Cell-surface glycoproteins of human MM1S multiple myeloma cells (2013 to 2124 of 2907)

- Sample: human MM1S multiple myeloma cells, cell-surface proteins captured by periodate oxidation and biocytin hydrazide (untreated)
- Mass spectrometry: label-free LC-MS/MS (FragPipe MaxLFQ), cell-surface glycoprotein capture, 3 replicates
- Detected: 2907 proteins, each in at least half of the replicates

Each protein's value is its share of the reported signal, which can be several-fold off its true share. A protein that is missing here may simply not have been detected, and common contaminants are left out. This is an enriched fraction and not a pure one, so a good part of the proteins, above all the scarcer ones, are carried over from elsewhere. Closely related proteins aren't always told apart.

{"Rank": 2013, "Gene": "MDC1", "Accession": "Q14676", "Protein name": "Mediator of DNA damage checkpoint protein 1", "Amount (ppm)": 85, "Detected in": "3/3", "Annotated in": "nucleus and chromosome"}
{"Rank": 2014, "Gene": "PLXNA2", "Accession": "O75051", "Protein name": "Plexin-A2", "Amount (ppm)": 85, "Detected in": "3/3", "Annotated in": "cell membrane"}
{"Rank": 2015, "Gene": "CPSF2", "Accession": "Q9P2I0", "Protein name": "Cleavage and polyadenylation specificity factor subunit 2", "Amount (ppm)": 85, "Detected in": "3/3", "Annotated in": "nucleus"}
{"Rank": 2016, "Gene": "CD109", "Accession": "Q6YHK3", "Protein name": "CD109 antigen", "Amount (ppm)": 85, "Detected in": "3/3", "Annotated in": "cell membrane"}
{"Rank": 2017, "Gene": "EEFSEC", "Accession": "P57772", "Protein name": "Selenocysteine-specific elongation factor", "Amount (ppm)": 85, "Detected in": "3/3", "Annotated in": "cytoplasm and nucleus"}
{"Rank": 2018, "Gene": "ALDH5A1", "Accession": "P51649", "Protein name": "Succinate-semialdehyde dehydrogenase, mitochondrial", "Amount (ppm)": 85, "Detected in": "3/3", "Annotated in": "mitochondrion"}
{"Rank": 2019, "Gene": "UTP18", "Accession": "Q9Y5J1", "Protein name": "U3 small nucleolar RNA-associated protein 18 homolog", "Amount (ppm)": 84, "Detected in": "3/3", "Annotated in": "nucleus and nucleolus"}
{"Rank": 2020, "Gene": "DDX42", "Accession": "Q86XP3", "Protein name": "ATP-dependent RNA helicase DDX42", "Amount (ppm)": 84, "Detected in": "3/3", "Annotated in": "cytoplasm and nucleus"}
{"Rank": 2021, "Gene": "MOB3A", "Accession": "Q96BX8", "Protein name": "MOB kinase activator 3A", "Amount (ppm)": 84, "Detected in": "2/3", "Annotated in": ""}
{"Rank": 2022, "Gene": "NUDC", "Accession": "Q9Y266", "Protein name": "Nuclear migration protein nudC", "Amount (ppm)": 84, "Detected in": "3/3", "Annotated in": "cytoplasm and cytoskeleton"}
{"Rank": 2023, "Gene": "CLYBL", "Accession": "Q8N0X4", "Protein name": "Citramalyl-CoA lyase, mitochondrial", "Amount (ppm)": 84, "Detected in": "3/3", "Annotated in": "mitochondrion"}
{"Rank": 2024, "Gene": "SBF1", "Accession": "O95248", "Protein name": "Myotubularin-related protein 5", "Amount (ppm)": 84, "Detected in": "3/3", "Annotated in": "cytoplasm and perinuclear region"}
{"Rank": 2025, "Gene": "RBM34", "Accession": "P42696", "Protein name": "RNA-binding protein 34", "Amount (ppm)": 84, "Detected in": "3/3", "Annotated in": "nucleus and nucleolus"}
{"Rank": 2026, "Gene": "DTYMK", "Accession": "P23919", "Protein name": "Thymidylate kinase", "Amount (ppm)": 84, "Detected in": "3/3", "Annotated in": ""}
{"Rank": 2027, "Gene": "BIN2", "Accession": "Q9UBW5", "Protein name": "Bridging integrator 2", "Amount (ppm)": 84, "Detected in": "3/3", "Annotated in": "cytoplasm and cell projection"}
{"Rank": 2028, "Gene": "AARSD1", "Accession": "Q9BTE6", "Protein name": "Alanyl-tRNA editing protein Aarsd1", "Amount (ppm)": 84, "Detected in": "2/3", "Annotated in": "cytoplasm"}
{"Rank": 2029, "Gene": "RTF1", "Accession": "Q92541", "Protein name": "RNA polymerase-associated protein RTF1 homolog", "Amount (ppm)": 84, "Detected in": "3/3", "Annotated in": "nucleus and nucleoplasm"}
{"Rank": 2030, "Gene": "FNDC3A", "Accession": "Q9Y2H6", "Protein name": "Fibronectin type-III domain-containing protein 3A", "Amount (ppm)": 84, "Detected in": "3/3", "Annotated in": "Golgi"}
{"Rank": 2031, "Gene": "USP47", "Accession": "Q96K76", "Protein name": "Ubiquitin carboxyl-terminal hydrolase 47", "Amount (ppm)": 84, "Detected in": "3/3", "Annotated in": "cytoplasm"}
{"Rank": 2032, "Gene": "ATG3", "Accession": "Q9NT62", "Protein name": "Ubiquitin-like-conjugating enzyme ATG3", "Amount (ppm)": 84, "Detected in": "3/3", "Annotated in": "cytoplasm"}
{"Rank": 2033, "Gene": "PRKAA1", "Accession": "Q13131", "Protein name": "5'-AMP-activated protein kinase catalytic subunit alpha-1", "Amount (ppm)": 84, "Detected in": "3/3", "Annotated in": "cytoplasm and nucleus"}
{"Rank": 2034, "Gene": "ELP1", "Accession": "O95163", "Protein name": "Elongator complex protein 1", "Amount (ppm)": 84, "Detected in": "3/3", "Annotated in": "cytoplasm and nucleus"}
{"Rank": 2035, "Gene": "WDR11", "Accession": "Q9BZH6", "Protein name": "WD repeat-containing protein 11", "Amount (ppm)": 84, "Detected in": "3/3", "Annotated in": "cytoplasm and cytoskeleton"}
{"Rank": 2036, "Gene": "PLAA", "Accession": "Q9Y263", "Protein name": "Phospholipase A-2-activating protein", "Amount (ppm)": 84, "Detected in": "3/3", "Annotated in": "nucleus and cytoplasm"}
{"Rank": 2037, "Gene": "TMEM70", "Accession": "Q9BUB7", "Protein name": "Transmembrane protein 70, mitochondrial", "Amount (ppm)": 84, "Detected in": "2/3", "Annotated in": "mitochondrion"}
{"Rank": 2038, "Gene": "ACIN1", "Accession": "Q9UKV3", "Protein name": "Apoptotic chromatin condensation inducer in the nucleus", "Amount (ppm)": 84, "Detected in": "3/3", "Annotated in": "nucleus and nucleoplasm"}
{"Rank": 2039, "Gene": "MED16", "Accession": "Q9Y2X0", "Protein name": "Mediator of RNA polymerase II transcription subunit 16", "Amount (ppm)": 84, "Detected in": "3/3", "Annotated in": "nucleus"}
{"Rank": 2040, "Gene": "TMEM87A", "Accession": "Q8NBN3", "Protein name": "Transmembrane protein 87A", "Amount (ppm)": 84, "Detected in": "3/3", "Annotated in": "cell membrane and Golgi"}
{"Rank": 2041, "Gene": "GPS1", "Accession": "Q13098", "Protein name": "COP9 signalosome complex subunit 1", "Amount (ppm)": 84, "Detected in": "3/3", "Annotated in": "cytoplasm and nucleus"}
{"Rank": 2042, "Gene": "MAN1A2", "Accession": "O60476", "Protein name": "Mannosyl-oligosaccharide 1,2-alpha-mannosidase IB", "Amount (ppm)": 83, "Detected in": "3/3", "Annotated in": "Golgi"}
{"Rank": 2043, "Gene": "PAPSS1", "Accession": "O43252", "Protein name": "Bifunctional 3'-phosphoadenosine 5'-phosphosulfate synthase 1", "Amount (ppm)": 83, "Detected in": "3/3", "Annotated in": ""}
{"Rank": 2044, "Gene": "ABCA7", "Accession": "Q8IZY2", "Protein name": "Phospholipid-transporting ATPase ABCA7", "Amount (ppm)": 83, "Detected in": "3/3", "Annotated in": "cell membrane and Golgi"}
{"Rank": 2045, "Gene": "SCNN1B", "Accession": "P51168", "Protein name": "Epithelial sodium channel subunit beta", "Amount (ppm)": 83, "Detected in": "3/3", "Annotated in": "apical cell membrane and cytoplasmic vesicle membrane"}
{"Rank": 2046, "Gene": "RPS28", "Accession": "P62857", "Protein name": "Small ribosomal subunit protein eS28", "Amount (ppm)": 83, "Detected in": "2/3", "Annotated in": "cytoplasm and cytosol"}
{"Rank": 2047, "Gene": "LSG1", "Accession": "Q9H089", "Protein name": "Large subunit GTPase 1 homolog", "Amount (ppm)": 83, "Detected in": "3/3", "Annotated in": "cytoplasm and endoplasmic reticulum"}
{"Rank": 2048, "Gene": "GRK6", "Accession": "P43250", "Protein name": "G protein-coupled receptor kinase 6", "Amount (ppm)": 83, "Detected in": "3/3", "Annotated in": "membrane"}
{"Rank": 2049, "Gene": "ABT1", "Accession": "Q9ULW3", "Protein name": "Activator of basal transcription 1", "Amount (ppm)": 83, "Detected in": "3/3", "Annotated in": "nucleus and nucleolus"}
{"Rank": 2050, "Gene": "SKIC8", "Accession": "Q9GZS3", "Protein name": "Superkiller complex protein 8", "Amount (ppm)": 83, "Detected in": "3/3", "Annotated in": "nucleus and cytoplasm"}
{"Rank": 2051, "Gene": "MRPL49", "Accession": "Q13405", "Protein name": "Large ribosomal subunit protein mL49", "Amount (ppm)": 83, "Detected in": "3/3", "Annotated in": "mitochondrion"}
{"Rank": 2052, "Gene": "ADPGK", "Accession": "Q9BRR6", "Protein name": "ADP-dependent glucokinase", "Amount (ppm)": 83, "Detected in": "3/3", "Annotated in": "secreted"}
{"Rank": 2053, "Gene": "PPP4R3A", "Accession": "Q6IN85", "Protein name": "Serine/threonine-protein phosphatase 4 regulatory subunit 3A", "Amount (ppm)": 82, "Detected in": "3/3", "Annotated in": "cytoplasm and cytoskeleton"}
{"Rank": 2054, "Gene": "HIBCH", "Accession": "Q6NVY1", "Protein name": "3-hydroxyisobutyryl-CoA hydrolase, mitochondrial", "Amount (ppm)": 82, "Detected in": "3/3", "Annotated in": "mitochondrion"}
{"Rank": 2055, "Gene": "CDKN2AIP", "Accession": "Q9NXV6", "Protein name": "CDKN2A-interacting protein", "Amount (ppm)": 82, "Detected in": "3/3", "Annotated in": "nucleus and nucleoplasm"}
{"Rank": 2056, "Gene": "ATP11C", "Accession": "Q8NB49", "Protein name": "Phospholipid-transporting ATPase IG", "Amount (ppm)": 82, "Detected in": "3/3", "Annotated in": "cell membrane and endoplasmic reticulum"}
{"Rank": 2057, "Gene": "ALDH4A1", "Accession": "P30038", "Protein name": "Delta-1-pyrroline-5-carboxylate dehydrogenase, mitochondrial", "Amount (ppm)": 82, "Detected in": "3/3", "Annotated in": "mitochondrion"}
{"Rank": 2058, "Gene": "IDE", "Accession": "P14735", "Protein name": "Insulin-degrading enzyme", "Amount (ppm)": 82, "Detected in": "3/3", "Annotated in": "cytoplasm and cytosol"}
{"Rank": 2059, "Gene": "HSPA4L", "Accession": "O95757", "Protein name": "Heat shock 70 kDa protein 4L", "Amount (ppm)": 82, "Detected in": "3/3", "Annotated in": "cytoplasm and nucleus"}
{"Rank": 2060, "Gene": "SPNS1", "Accession": "Q9H2V7", "Protein name": "Protein spinster homolog 1", "Amount (ppm)": 82, "Detected in": "3/3", "Annotated in": "lysosome and mitochondrion"}
{"Rank": 2061, "Gene": "ATP6V0A2", "Accession": "Q9Y487", "Protein name": "V-type proton ATPase 116 kDa subunit a 2", "Amount (ppm)": 82, "Detected in": "3/3", "Annotated in": "cell membrane and endosome membrane"}
{"Rank": 2062, "Gene": "ZC3H15", "Accession": "Q8WU90", "Protein name": "Zinc finger CCCH domain-containing protein 15", "Amount (ppm)": 82, "Detected in": "3/3", "Annotated in": "cytoplasm and nucleus"}
{"Rank": 2063, "Gene": "ACBD3", "Accession": "Q9H3P7", "Protein name": "Golgi resident protein GCP60", "Amount (ppm)": 82, "Detected in": "2/3", "Annotated in": "Golgi and mitochondrion"}
{"Rank": 2064, "Gene": "PTBP3", "Accession": "O95758", "Protein name": "Polypyrimidine tract-binding protein 3", "Amount (ppm)": 82, "Detected in": "3/3", "Annotated in": ""}
{"Rank": 2065, "Gene": "RAB43", "Accession": "Q86YS6", "Protein name": "Ras-related protein Rab-43", "Amount (ppm)": 82, "Detected in": "3/3", "Annotated in": "cytoplasmic vesicle and phagosome"}
{"Rank": 2066, "Gene": "PSMB2", "Accession": "P49721", "Protein name": "Proteasome subunit beta type-2", "Amount (ppm)": 82, "Detected in": "3/3", "Annotated in": "cytoplasm and nucleus"}
{"Rank": 2067, "Gene": "SLC30A7", "Accession": "Q8NEW0", "Protein name": "Zinc transporter 7", "Amount (ppm)": 82, "Detected in": "3/3", "Annotated in": "Golgi and cytoplasmic vesicle"}
{"Rank": 2068, "Gene": "GEMIN5", "Accession": "Q8TEQ6", "Protein name": "Gem-associated protein 5", "Amount (ppm)": 82, "Detected in": "3/3", "Annotated in": "nucleus and nucleoplasm"}
{"Rank": 2069, "Gene": "IPO11", "Accession": "Q9UI26", "Protein name": "Importin-11", "Amount (ppm)": 82, "Detected in": "3/3", "Annotated in": "cytoplasm and nucleus"}
{"Rank": 2070, "Gene": "ATP8A1", "Accession": "Q9Y2Q0", "Protein name": "Phospholipid-transporting ATPase IA", "Amount (ppm)": 82, "Detected in": "3/3", "Annotated in": "cytoplasmic vesicle and secretory vesicle"}
{"Rank": 2071, "Gene": "ABCB7", "Accession": "O75027", "Protein name": "Iron-sulfur clusters transporter ABCB7, mitochondrial", "Amount (ppm)": 82, "Detected in": "3/3", "Annotated in": "mitochondrion"}
{"Rank": 2072, "Gene": "LAP3", "Accession": "P28838", "Protein name": "Cytosol aminopeptidase", "Amount (ppm)": 82, "Detected in": "3/3", "Annotated in": "cytoplasm"}
{"Rank": 2073, "Gene": "FKBP15", "Accession": "Q5T1M5", "Protein name": "FK506-binding protein 15", "Amount (ppm)": 82, "Detected in": "3/3", "Annotated in": "cytoplasm and cell projection"}
{"Rank": 2074, "Gene": "NLGN4X", "Accession": "Q8N0W4", "Protein name": "Neuroligin-4, X-linked", "Amount (ppm)": 82, "Detected in": "3/3", "Annotated in": "cell membrane and postsynaptic density membrane"}
{"Rank": 2075, "Gene": "SCFD2", "Accession": "Q8WU76", "Protein name": "Sec1 family domain-containing protein 2", "Amount (ppm)": 82, "Detected in": "3/3", "Annotated in": ""}
{"Rank": 2076, "Gene": "GTF3C5", "Accession": "Q9Y5Q8", "Protein name": "General transcription factor 3C polypeptide 5", "Amount (ppm)": 81, "Detected in": "3/3", "Annotated in": "nucleus"}
{"Rank": 2077, "Gene": "CNOT2", "Accession": "Q9NZN8", "Protein name": "CCR4-NOT transcription complex subunit 2", "Amount (ppm)": 81, "Detected in": "2/3", "Annotated in": "cytoplasm and nucleus"}
{"Rank": 2078, "Gene": "MAN1B1", "Accession": "Q9UKM7", "Protein name": "Endoplasmic reticulum mannosyl-oligosaccharide 1,2-alpha-mannosidase", "Amount (ppm)": 81, "Detected in": "3/3", "Annotated in": "endoplasmic reticulum"}
{"Rank": 2079, "Gene": "ABR", "Accession": "Q12979", "Protein name": "Active breakpoint cluster region-related protein", "Amount (ppm)": 81, "Detected in": "3/3", "Annotated in": "cell projection and dendritic spine"}
{"Rank": 2080, "Gene": "TNFAIP3", "Accession": "P21580", "Protein name": "Tumor necrosis factor alpha-induced protein 3", "Amount (ppm)": 81, "Detected in": "3/3", "Annotated in": "cytoplasm and nucleus"}
{"Rank": 2081, "Gene": "DNAJB6", "Accession": "O75190", "Protein name": "DnaJ homolog subfamily B member 6", "Amount (ppm)": 81, "Detected in": "3/3", "Annotated in": "cytoplasm and perinuclear region"}
{"Rank": 2082, "Gene": "DCPS", "Accession": "Q96C86", "Protein name": "m7GpppX diphosphatase", "Amount (ppm)": 81, "Detected in": "3/3", "Annotated in": "cytoplasm and nucleus"}
{"Rank": 2083, "Gene": "TOM1", "Accession": "O60784", "Protein name": "Target of Myb1 membrane trafficking protein", "Amount (ppm)": 81, "Detected in": "3/3", "Annotated in": "cytoplasm and endosome membrane"}
{"Rank": 2084, "Gene": "LMNA", "Accession": "P02545", "Protein name": "Prelamin-A/C", "Amount (ppm)": 81, "Detected in": "3/3", "Annotated in": "nucleus and nucleoplasm"}
{"Rank": 2085, "Gene": "PRKRA", "Accession": "O75569", "Protein name": "Interferon-inducible double-stranded RNA-dependent protein kinase activator A", "Amount (ppm)": 81, "Detected in": "3/3", "Annotated in": "cytoplasm and perinuclear region"}
{"Rank": 2086, "Gene": "PFDN2", "Accession": "Q9UHV9", "Protein name": "Prefoldin subunit 2", "Amount (ppm)": 81, "Detected in": "3/3", "Annotated in": "nucleus and cytoplasm"}
{"Rank": 2087, "Gene": "ARHGEF6", "Accession": "Q15052", "Protein name": "Rho guanine nucleotide exchange factor 6", "Amount (ppm)": 81, "Detected in": "3/3", "Annotated in": "cell projection and lamellipodium"}
{"Rank": 2088, "Gene": "RARS2", "Accession": "Q5T160", "Protein name": "Probable arginine--tRNA ligase, mitochondrial", "Amount (ppm)": 81, "Detected in": "3/3", "Annotated in": "mitochondrion"}
{"Rank": 2089, "Gene": "UTP20", "Accession": "O75691", "Protein name": "Small subunit processome component 20 homolog", "Amount (ppm)": 81, "Detected in": "3/3", "Annotated in": "nucleus and nucleolus"}
{"Rank": 2090, "Gene": "VPS51", "Accession": "Q9UID3", "Protein name": "Vacuolar protein sorting-associated protein 51 homolog", "Amount (ppm)": 81, "Detected in": "3/3", "Annotated in": "Golgi and recycling endosome"}
{"Rank": 2091, "Gene": "TRADD", "Accession": "Q15628", "Protein name": "Tumor necrosis factor receptor type 1-associated DEATH domain protein", "Amount (ppm)": 81, "Detected in": "3/3", "Annotated in": "nucleus and cytoplasm"}
{"Rank": 2092, "Gene": "ITGA6", "Accession": "P23229", "Protein name": "Integrin alpha-6", "Amount (ppm)": 80, "Detected in": "3/3", "Annotated in": "cell membrane"}
{"Rank": 2093, "Gene": "EIF3J", "Accession": "O75822", "Protein name": "Eukaryotic translation initiation factor 3 subunit J", "Amount (ppm)": 80, "Detected in": "3/3", "Annotated in": "cytoplasm"}
{"Rank": 2094, "Gene": "XRCC1", "Accession": "P18887", "Protein name": "DNA repair protein XRCC1", "Amount (ppm)": 80, "Detected in": "3/3", "Annotated in": "nucleus and chromosome"}
{"Rank": 2095, "Gene": "NSUN5", "Accession": "Q96P11", "Protein name": "28S rRNA (cytosine-C(5))-methyltransferase", "Amount (ppm)": 80, "Detected in": "3/3", "Annotated in": "nucleus and nucleolus"}
{"Rank": 2096, "Gene": "MRPL2", "Accession": "Q5T653", "Protein name": "Large ribosomal subunit protein uL2m", "Amount (ppm)": 80, "Detected in": "3/3", "Annotated in": "mitochondrion"}
{"Rank": 2097, "Gene": "SMPD4", "Accession": "Q9NXE4", "Protein name": "Sphingomyelin phosphodiesterase 4", "Amount (ppm)": 80, "Detected in": "3/3", "Annotated in": "endoplasmic reticulum and Golgi"}
{"Rank": 2098, "Gene": "SEC23A", "Accession": "Q15436", "Protein name": "Protein transport protein Sec23A", "Amount (ppm)": 80, "Detected in": "3/3", "Annotated in": "cytoplasmic vesicle and copii-coated vesicle membrane"}
{"Rank": 2099, "Gene": "HIKESHI", "Accession": "Q53FT3", "Protein name": "Protein Hikeshi", "Amount (ppm)": 80, "Detected in": "3/3", "Annotated in": "cytoplasm and cytosol"}
{"Rank": 2100, "Gene": "NT5C3A", "Accession": "Q9H0P0", "Protein name": "Cytosolic 5'-nucleotidase 3A", "Amount (ppm)": 80, "Detected in": "3/3", "Annotated in": "cytoplasm and endoplasmic reticulum"}
{"Rank": 2101, "Gene": "MRPS31", "Accession": "Q92665", "Protein name": "Small ribosomal subunit protein mS31", "Amount (ppm)": 80, "Detected in": "3/3", "Annotated in": "mitochondrion"}
{"Rank": 2102, "Gene": "VPS26A", "Accession": "O75436", "Protein name": "Vacuolar protein sorting-associated protein 26A", "Amount (ppm)": 80, "Detected in": "3/3", "Annotated in": "cytoplasm and endosome membrane"}
{"Rank": 2103, "Gene": "MDN1", "Accession": "Q9NU22", "Protein name": "Midasin", "Amount (ppm)": 80, "Detected in": "3/3", "Annotated in": "nucleus and nucleolus"}
{"Rank": 2104, "Gene": "YIF1B", "Accession": "Q5BJH7", "Protein name": "Protein YIF1B", "Amount (ppm)": 80, "Detected in": "3/3", "Annotated in": "endoplasmic reticulum and Golgi"}
{"Rank": 2105, "Gene": "TBL1XR1", "Accession": "Q9BZK7", "Protein name": "F-box-like/WD repeat-containing protein TBL1XR1", "Amount (ppm)": 80, "Detected in": "3/3", "Annotated in": "nucleus"}
{"Rank": 2106, "Gene": "SEC22B", "Accession": "O75396", "Protein name": "Vesicle-trafficking protein SEC22b", "Amount (ppm)": 79, "Detected in": "3/3", "Annotated in": "endoplasmic reticulum and Golgi"}
{"Rank": 2107, "Gene": "PGM1", "Accession": "P36871", "Protein name": "Phosphoglucomutase-1", "Amount (ppm)": 79, "Detected in": "3/3", "Annotated in": "cytoplasm"}
{"Rank": 2108, "Gene": "SYNE3", "Accession": "Q6ZMZ3", "Protein name": "Nesprin-3", "Amount (ppm)": 79, "Detected in": "3/3", "Annotated in": "nucleus and rough endoplasmic reticulum"}
{"Rank": 2109, "Gene": "LSP1", "Accession": "P33241", "Protein name": "Lymphocyte-specific protein 1", "Amount (ppm)": 79, "Detected in": "3/3", "Annotated in": "cell membrane"}
{"Rank": 2110, "Gene": "LMBRD2", "Accession": "Q68DH5", "Protein name": "G-protein coupled receptor-associated protein LMBRD2", "Amount (ppm)": 79, "Detected in": "3/3", "Annotated in": "cell membrane"}
{"Rank": 2111, "Gene": "HK2", "Accession": "P52789", "Protein name": "Hexokinase-2", "Amount (ppm)": 79, "Detected in": "3/3", "Annotated in": "mitochondrion and cytoplasm"}
{"Rank": 2112, "Gene": "SCCPDH", "Accession": "Q8NBX0", "Protein name": "Saccharopine dehydrogenase-like oxidoreductase", "Amount (ppm)": 79, "Detected in": "3/3", "Annotated in": ""}
{"Rank": 2113, "Gene": "SCP2", "Accession": "P22307", "Protein name": "Sterol carrier protein 2", "Amount (ppm)": 79, "Detected in": "3/3", "Annotated in": "peroxisome and cytoplasm"}
{"Rank": 2114, "Gene": "PBDC1", "Accession": "Q9BVG4", "Protein name": "Protein PBDC1", "Amount (ppm)": 79, "Detected in": "3/3", "Annotated in": ""}
{"Rank": 2115, "Gene": "BLMH", "Accession": "Q13867", "Protein name": "Bleomycin hydrolase", "Amount (ppm)": 79, "Detected in": "3/3", "Annotated in": "cytoplasm and cytoplasmic granule"}
{"Rank": 2116, "Gene": "RAB3D", "Accession": "O95716", "Protein name": "Ras-related protein Rab-3D", "Amount (ppm)": 79, "Detected in": "3/3", "Annotated in": "cell membrane"}
{"Rank": 2117, "Gene": "SUPT6H", "Accession": "Q7KZ85", "Protein name": "Transcription elongation factor SPT6", "Amount (ppm)": 79, "Detected in": "3/3", "Annotated in": "nucleus"}
{"Rank": 2118, "Gene": "SLC52A2", "Accession": "Q9HAB3", "Protein name": "Solute carrier family 52, riboflavin transporter, member 2", "Amount (ppm)": 79, "Detected in": "2/3", "Annotated in": "cell membrane"}
{"Rank": 2119, "Gene": "ACAP2", "Accession": "Q15057", "Protein name": "Arf-GAP with coiled-coil, ANK repeat and PH domain-containing protein 2", "Amount (ppm)": 79, "Detected in": "3/3", "Annotated in": "cell membrane and endosome membrane"}
{"Rank": 2120, "Gene": "SLC12A9", "Accession": "Q9BXP2", "Protein name": "Solute carrier family 12 member 9", "Amount (ppm)": 79, "Detected in": "3/3", "Annotated in": "cell membrane and lysosome"}
{"Rank": 2121, "Gene": "VCPIP1", "Accession": "Q96JH7", "Protein name": "Deubiquitinating protein VCPIP1", "Amount (ppm)": 79, "Detected in": "3/3", "Annotated in": "nucleus and cytoplasm"}
{"Rank": 2122, "Gene": "ELAC2", "Accession": "Q9BQ52", "Protein name": "Zinc phosphodiesterase ELAC protein 2", "Amount (ppm)": 79, "Detected in": "3/3", "Annotated in": "mitochondrion and nucleus"}
{"Rank": 2123, "Gene": "CPOX", "Accession": "P36551", "Protein name": "Oxygen-dependent coproporphyrinogen-III oxidase, mitochondrial", "Amount (ppm)": 79, "Detected in": "3/3", "Annotated in": "mitochondrion"}
{"Rank": 2124, "Gene": "KIAA2013", "Accession": "Q8IYS2", "Protein name": "Uncharacterized protein KIAA2013", "Amount (ppm)": 79, "Detected in": "3/3", "Annotated in": "membrane"}